Title: Dars2 (Aspartate--tRNA ligase, mitochondrial), Mus musculus

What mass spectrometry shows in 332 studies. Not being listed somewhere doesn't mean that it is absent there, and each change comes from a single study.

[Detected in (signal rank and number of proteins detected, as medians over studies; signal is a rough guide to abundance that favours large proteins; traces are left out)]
* pancreatic epithelial cells | no. 240 of 5400 (1 study)
* alveolar macrophages | no. 330 of 4000 (1 study)
* cardiac outflow tract | no. 860 of 6200 (1 study)
* N9 microglia | no. 1200 of 6300 (1 study)
* cardiomyocytes | no. 1300 of 5800 (2 studies, 1000 to 1600)
* colon epithelial cells | no. 1500 of 6800 (3 studies, 1400 to 1900)
* MH22a cells | no. 1500 of 6300 (1 study)
* hepatoma cells | no. 1800 of 8600 (1 study)
* colon epithelium (Mus musculus with Citrobacter rodentium) | no. 1600 of 6300 (1 study)
* RAW264.7 cells | no. 1500 of 5300 (3 studies, 1200 to 2100)
* Y1 cells | no. 1200 of 3400 (1 study)
* spermatogonia | no. 1700 of 7300 (1 study)
* Ba/F3 cells | no. 1700 of 5300 (2 studies, 1200 to 2200)
* quadriceps muscle | no. 1600 of 4700 (2 studies, 620 to 2600)
* B16-F10 cells | no. 2100 of 7400 (1 study)
* IMG microglial cells | no. 2100 of 7700 (2 studies, 1900 to 2400)
* stomach | no. 2100 of 7400 (2 studies, 700 to 3500)
* astrocytes | no. 2000 of 6800 (2 studies, 750 to 3300)
* Th17 cells | no. 1900 of 6000 (1 study)
* lymph node T cells | no. 2000 of 7000 (1 study)
* kidney tubules | no. 1900 of 6100 (2 studies, 1800 to 2000)
* mini-oocytes | no. 2000 of 6000 (1 study)
* neuroblastoma tumor | no. 2300 of 8200 (2 studies, 1700 to 2800)
* blood progenitor cells | no. 2300 of 8300 (1 study)
* heart left ventricle | no. 1800 of 5000 (3 studies, 1700 to 1800)
* jejunum | no. 2300 of 7600 (2 studies, 1500 to 3000)
* left ventricle | no. 1800 of 4900 (4 studies, 1600 to 2000)
* NCU10K cells | no. 1600 of 3600 (1 study)
* LLC cells | no. 2000 of 5500 (1 study)
* heart | no. 1800 of 4400 (22 studies, middle half 1600 to 2200)
* cancer-associated fibroblasts | no. 2000 of 5500 (1 study)
* intestinal epithelial cells | no. 2300 of 7300 (1 study)
* gastruloids | no. 1900 of 5000 (1 study)
* right ventricle | no. 1900 of 4900 (3 studies, 1700 to 2000)
* left atrium | no. 2000 of 5300 (2 studies, 1800 to 2100)
* intestinal organoids | no. 2000 of 5300 (2 studies, 1900 to 2100)
* right atrium | no. 2000 of 5500 (2 studies, 2000 to 2100)
* spermatocytes | no. 2400 of 7000 (1 study)
* nucleus accumbens | no. 2100 of 5400 (1 study)
* retinal progenitor cells | no. 2000 of 4700 (1 study)
* E0771 cells | no. 2200 of 6000 (1 study)
* ileum | no. 2200 of 6100 (1 study)
* CGR8 cells | no. 2300 of 6000 (1 study)
* spinal cord neural stem cells | no. 2100 of 5400 (1 study)
* B cells | no. 2300 of 6000 (3 studies, 1500 to 4200)
* thalamus | no. 2800 of 8800 (1 study)
* MIN6 cells | no. 2700 of 8300 (1 study)
* distal colon | no. 2300 of 6000 (1 study)
* proximal colon | no. 2300 of 5900 (1 study)
* pluripotent stem cells | no. 2600 of 7000 (1 study)
* small intestine epithelium | no. 2100 of 4900 (1 study)
* brain endothelial cells | no. 2700 of 7200 (1 study)
* embryo | no. 2400 of 5700 (1 study)
* spleen | no. 2900 of 8300 (5 studies, 2400 to 3700)
* lung fibroblasts | no. 2700 of 7100 (1 study)
* large intestine | no. 2700 of 7300 (1 study)
* C2C12 myotubes | no. 2400 of 5400 (2 studies, 2300 to 2500)
* brown adipose tissue | no. 2400 of 5300 (6 studies, 1400 to 2900)
* BV-2 cells | no. 2800 of 7100 (2 studies, 1800 to 3700)
* NSC-34 cells | no. 2600 of 6300 (1 study)
* dentate gyrus | no. 2300 of 4700 (1 study)
* head | no. 2500 of 5800 (1 study)
* hepatocytes | no. 2800 of 7100 (2 studies, 2400 to 3200)
* mIMCD-3 cells | no. 2400 of 5100 (2 studies, 1800 to 3000)
* round spermatids | no. 2600 of 6100 (2 studies, 2600 to 2700)
* adipose tissue | no. 2700 of 6500 (1 study)
* embryonic stem cells | no. 2400 of 5000 (23 studies, middle half 1800 to 2600)
* neural stem cells | no. 2800 of 6500 (2 studies, 2600 to 3000)
* somites | no. 3000 of 7500 (1 study)
* lung adenocarcinoma cells | no. 2600 of 5500 (1 study)
* hematopoietic progenitor cells | no. 2900 of 6600 (1 study)
* bone marrow | no. 2800 of 6200 (3 studies, 1300 to 5800)
* soleus muscle | no. 2500 of 5000 (3 studies, 1300 to 2700)
* J774A.1 cells | no. 2800 of 5900 (1 study)
* gastric epithelial cells | no. 2400 of 4400 (1 study)
* ML-1 cells | no. 3000 of 7000 (1 study)
* AML cells | no. 2700 of 5600 (1 study)
* C2C12 cells | no. 2900 of 6100 (2 studies, 2500 to 3200)
* skeletal muscle | no. 2200 of 3600 (3 studies, 2200 to 5500)
* ovary | no. 3300 of 7900 (1 study)
* activated B cells | no. 3300 of 7800 (2 studies, 3100 to 3500)
* hippocampus | no. 2800 of 5700 (16 studies, middle half 2500 to 3600)
* kidney | no. 2900 of 5900 (17 studies, middle half 2500 to 3000)
* muscle-tendon junction | no. 2200 of 3400 (1 study)
* forebrain | no. 3300 of 7600 (1 study)
* spleen B cells | no. 3000 of 5900 (2 studies, 2900 to 3000)
* primary neurons | no. 3700 of 9200 (1 study)
* cerebral cortex | no. 3300 of 7000 (5 studies, 2600 to 3900)
* NIH-3T3 cells | no. 3200 of 6800 (2 studies, 2700 to 3700)
* small intestine | no. 3000 of 6000 (2 studies, 2500 to 3600)
* splenic red pulp macrophages | no. 3200 of 6400 (1 study)
* posterior presomitic mesoderm | no. 3400 of 7400 (1 study)
* immortalized bone marrow-derived macrophages | no. 2700 of 4800 (4 studies, 1300 to 3200)
* naive CD4+ T cells | no. 2700 of 4500 (1 study)
* glomeruli | no. 3900 of 9700 (1 study)
* Hepa 1-6 cells | no. 3500 of 7800 (1 study)
* anterior presomitic mesoderm | no. 3500 of 7500 (1 study)
* cortical astrocytes | no. 3200 of 6500 (1 study)
* lung | no. 3200 of 6300 (3 studies, 3000 to 5500)
* LM3 cells | no. 3100 of 5800 (1 study)
* hippocampal neurons | no. 3500 of 7300 (2 studies, 3400 to 3500)
* spinal cord stem cell cultures | no. 2800 of 4900 (1 study)
* immortalized macrophages | no. 2900 of 4900 (1 study)
* BMA3.1A7 cells | no. 3100 of 5500 (1 study)
* B16 cells | no. 3100 of 5600 (1 study)
* gonadal adipose tissue | no. 3300 of 6400 (1 study)
* spinal cord macrophages | no. 3800 of 8400 (1 study)
* bone marrow pro/pre-B cells | no. 2700 of 4200 (1 study)
* Hoxb8 progenitor cells | no. 2900 of 4800 (1 study)
* intestine | no. 3300 of 6200 (2 studies, 2700 to 4000)
* MEF cells | no. 3000 of 5100 (1 study)
* cerebellum | no. 3400 of 6300 (4 studies, 1400 to 4600)
* prefrontal cortex | no. 3300 of 6200 (3 studies, 2500 to 3700)
* colon | no. 3800 of 8200 (4 studies, 2500 to 4500)
* CD4+ T cells | no. 3700 of 7200 (4 studies, 2900 to 4600)
* femur | no. 3400 of 6200 (1 study)
* liver | no. 3400 of 6100 (32 studies, middle half 2900 to 3800)
* diaphragm | no. 3400 of 6100 (1 study)
* microglia | no. 3600 of 6800 (4 studies, 2600 to 4100)
* bone marrow-derived macrophages | no. 3500 of 6400 (4 studies, 2100 to 3800)
* embryo head | no. 3800 of 7400 (1 study)
* preosteoclasts | no. 3300 of 5600 (1 study)
* Th2 cells | no. 3700 of 7200 (2 studies, 3600 to 3800)
* bone marrow inflammatory monocytes | no. 3600 of 6700 (1 study)
* brain | no. 3400 of 6000 (20 studies, middle half 2800 to 3600)
* subcutaneous adipose tissue | no. 4200 of 8700 (1 study)
* visceral adipose tissue | no. 4200 of 8700 (1 study)
* small cell lung cancer cells | no. 3400 of 5700 (1 study)
* fibroblasts | no. 4000 of 7900 (1 study)
* cortical neurons | no. 3400 of 5800 (4 studies, 2700 to 3700)
* pancreatic islets | no. 4200 of 8400 (3 studies, 3600 to 5000)
* Neuro-2a cells | no. 3900 of 7200 (2 studies, 3700 to 4000)
* CD8+ T cells | no. 3800 of 6900 (8 studies, middle half 3300 to 4000)
* bEnd.3 cells | no. 3300 of 5300 (2 studies, 3300 to 3400)
* striatum | no. 3900 of 7200 (4 studies, 2600 to 4500)
* thymus | no. 4100 of 7900 (2 studies, 3900 to 4400)
* dorsal root ganglion | no. 4400 of 8800 (2 studies, 3800 to 4900)
* epididymal white adipose tissue | no. 3700 of 6200 (3 studies, 3100 to 4600)
* activated splenocytes | no. 3400 of 5000 (1 study)
* blood myeloid cells | no. 3700 of 6000 (1 study)
* podocytes | no. 4100 of 7400 (1 study)
* forearm bone | no. 3900 of 6400 (1 study)
* T cells | no. 4000 of 6800 (2 studies, 3800 to 4200)
* lung tumor | no. 3600 of 5500 (1 study)
* pelvis | no. 3900 of 6100 (1 study)
* pancreatic cancer cells | no. 4200 of 7100 (1 study)
* retina | no. 4400 of 7500 (2 studies, 3500 to 5200)
* kidney glomerulus | no. 4700 of 8800 (1 study)
* subcutaneous white adipose tissue | no. 4300 of 7100 (2 studies, 3500 to 5000)
* testis | no. 4600 of 7800 (4 studies, 3100 to 5500)
* embryonic fibroblasts | no. 4600 of 8000 (6 studies, 3800 to 6000)
* hypothalamus | no. 4400 of 7100 (3 studies, 4000 to 4500)
* gonadal white adipocytes | no. 4600 of 7600 (1 study)
* MutuDC cells | no. 4500 of 6400 (1 study)
* peritoneal macrophages | no. 4600 of 6800 (1 study)
* cytotoxic T cells | no. 4600 of 6800 (2 studies, 4600 to 4700)
* thoracic aorta | no. 5000 of 7900 (1 study)
* pancreas | no. 5500 of 7900 (1 study)

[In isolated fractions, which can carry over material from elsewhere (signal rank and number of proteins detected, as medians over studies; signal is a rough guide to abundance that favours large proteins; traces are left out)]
* brown adipose tissue, mitochondria | no. 420 of 4300 (1 study)
* heart, mitochondria | no. 640 of 3000 (1 study)
* heart left ventricle, soluble fraction | no. 1200 of 5500 (1 study)
* small intestinal epithelial cells, membranes | no. 1300 of 6400 (1 study)
* brown adipocytes, mitochondria | no. 930 of 3200 (1 study)
* stem cells, chromatin | no. 1400 of 4600 (1 study)
* mesothelial cells, membranes | no. 1700 of 6000 (1 study)
* cerebral cortex, synaptoneurosomes | no. 2600 of 8600 (1 study)
* bone marrow, membranes | no. 2500 of 8500 (1 study)

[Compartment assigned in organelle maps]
* mitochondrion | cortical neurons, primary neurons, liver, E14TG2a cells, RAW264.7 cells

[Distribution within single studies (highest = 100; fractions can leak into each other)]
* kidney 100, spleen 11, lung 11, thymus 7
* BV-2 cells 100, cultured microglia 19, microglia 19
* heart 100, large intestine 49, skeletal muscle 48, kidney 46, down to lung 16
* dorsal spinal cord 100, paw skin 77, dorsal root ganglion 62, sciatic nerve 38
* fractions of 4T1 cells: blebbisomes 100, motile vesicles 96, 2800 g pellet 27, large extracellular vesicles 13, down to small extracellular vesicles 3

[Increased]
* anti-IgM (40 h) vs naive, in B cells purified from lymph nodes of adult C57BL/6 mice: 1.6-fold (n=3)
* anti-IgM + anti-CD40 (40 h) vs naive, in B cells purified from lymph nodes of adult C57BL/6 mice: 1.8-fold (n=3)
* anti-IgM + anti-CD40 + IL-4 (40 h) vs naive, in B cells purified from lymph nodes of adult C57BL/6 mice: 1.7-fold (n=3)
* anti-IgM + IL-4 (40 h) vs naive, in B cells purified from lymph nodes of adult C57BL/6 mice: 1.6-fold (n=3)
* FOXO inhibitor vs none, both under mTOR inhibitor for 5 days, in single pre-implantation mouse embryos: 2.5-fold (n=4)
* 4 weeks vs 1 week of age, in brain of C57BL/6J mice: 1.6-fold (n=9)
* CD3/CD28 stimulation for 48 h vs not stimulated, Foxk1 knockout, in CD8+ T cells from wild-type mice: 1.5-fold (n=4)
* day 3 vs day 0 of reprogramming, wild-type, in mouse embryonic fibroblasts and early iPSC colonies during reprogramming with Yamanaka factors: 2-fold (n=3)
* day 3 vs day 0 of reprogramming, CYLD-deficient, in mouse embryonic fibroblasts and early iPSC colonies during reprogramming with Yamanaka factors: 1.6-fold (n=3)
* 72 h of epiblast-like cell induction vs untreated, in mouse embryonic stem cells (E14TG2a) differentiated towards epiblast-like cells: 1.9-fold (n=4)
* serum/LIF steady state vs 2iL ground state, in mouse E14Tg2a embryonic stem cells: 1.6-fold (n=3)
* epiblast-like stem cells (72 h) vs 2iL ground state, in mouse E14Tg2a embryonic stem cells: 1.8-fold (n=3)
* 2iL to serum/LIF for 3 days vs 2iL, in mouse E14Tg2a embryonic stem cells: 2-fold (n=3)
* 2iL to serum/LIF for 7 days vs 2iL, in mouse E14Tg2a embryonic stem cells: 2.3-fold (n=3)
* CHIR99021 only (PD0325901 withdrawn) for 3 days vs 2iL, in mouse E14Tg2a embryonic stem cells: 2.2-fold (n=3)
* COX10 knockout vs wild type, in gastrocnemius muscle of adult male mice: 2.1-fold (n=3)
* Mterf4 knockout vs control, in Percoll-purified mitochondria from hearts of mice: 2.6-fold (n=4)
* Lrpprc knockout vs control, in Percoll-purified mitochondria from hearts of mice: 2.1-fold (n=3)
* 4 weeks vs 1 week of age, in kidney of C57BL/6J mice: 2-fold (n=10)
* hepatocyte-specific HyD-LIR-Venus expression (Alb-Cre) vs HyD-LIR flox/flox control without Cre, in livers of 5-week-old HyD-LIR flox/flox mice: 1.5-fold
* liver-specific Lonp1 knockout vs wild type, in liver of mice: 1.9-fold (n=3)
* cycloheximide vs control, in mouse NIH/3T3 fibroblasts: 1.7-fold (n=4)
* zygotene vs leptotene spermatocytes, in sorted male germ cells from mouse testis: 1.9-fold (n=3)
* cold (5 °C) vs thermoneutral (30 °C), 3 weeks, in subcutaneous white adipose tissue of male C57BL/6J mice: 1.8-fold (n=5)

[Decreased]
* mTOR inhibitor (5 days) vs normal E4.5, in single pre-implantation mouse embryos: 3.3-fold (n=4)
* Compound 27 Elovl1 inhibitor (7 days) vs vehicle, in membrane fraction of bone marrow cells from INR leukemic mice co-cultured with bone marrow endothelial cells: 1.9-fold (n=3)
* wild-type C. rodentium-attached cells (6 dpi) vs uninfected, in EpCAM+ colonic epithelial cells sorted from distal colon of C57BL/6 mice: 1.4-fold (n=3)
* Usp30 knockout vs wild type, IL-2 maintained, in in vitro activated cytotoxic T lymphocytes from mouse, maintained in IL-2: 3.1-fold (n=4)
* Usp30 knockout vs wild type, both restimulated with anti-CD3 for 4.5 h, in in vitro activated cytotoxic T lymphocytes from mouse, maintained in IL-2: 4.7-fold (n=4)
* Usp30 knockout vs wild type, both restimulated with anti-CD3 for 4.5 h plus cycloheximide, in in vitro activated cytotoxic T lymphocytes from mouse, maintained in IL-2: 4.6-fold (n=4)
* 96 h vs 0 h, in mouse embryonic stem cell-derived gastruloids: 1.7-fold (n=3)
* day 4 neutrophils vs day 0 progenitors, control cells, in neutrophils differentiated from mouse Hoxb8 cells for 4 days vs mouse Hoxb8 cell-derived progenitors, before differentiation: 1.5-fold (n=3)
* LPS (24 h) vs untreated, in wild type cells, in immortalized adult-derived mouse microglial (IMG) cells: 1.6-fold (n=3)
* LPS (24 h) vs untreated, in Kdm5b knockout cells, in immortalized adult-derived mouse microglial (IMG) cells: 1.6-fold (n=3)
* Pam3CSK4 priming then transfected Kdo2-lipid A vs untreated, in immortalized bone-marrow-derived macrophages from mice: 2.4-fold (n=3)
* unilateral ureteral obstruction vs sham operation, in kidney of adult mice: quantified only in Sham (n=5)
* postnatal day 5 vs day 2, in oocytes isolated from mouse ovaries: 4.5-fold (n=6)
* postnatal day 10 vs day 5, in oocytes isolated from mouse ovaries: quantified only in P5 (n=6)
* Pkp2 conditional knockout vs control, in right ventricle of mice: 1.4-fold (n=5)

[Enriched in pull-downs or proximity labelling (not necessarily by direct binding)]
* SSBP1 antibody vs PABPC1 antibody, in antibody-guided proximity-labeling pull-downs from mouse RAW264.7 macrophage cells: 3.7-fold (n=3)

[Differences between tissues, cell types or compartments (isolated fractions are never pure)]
* MoVes vs small EVs, in extracellular vesicles from mouse 4T1 breast cancer cells: 38-fold higher (n=3)
* MoVes vs large EVs, in extracellular vesicles from mouse 4T1 breast cancer cells: 6.3-fold higher (n=3)
* dorsal spinal cord vs dorsal root ganglia, in Mus musculus: 1.6-fold higher (n=6)
* kidney vs brain, in Mus musculus: 1.4-fold higher (n=2)
* kidney vs liver, ZT10, in Mus musculus nuclear extract: 2.5-fold higher (n=3)
* lung vs kidney, in Mus musculus: 11-fold lower (n=3)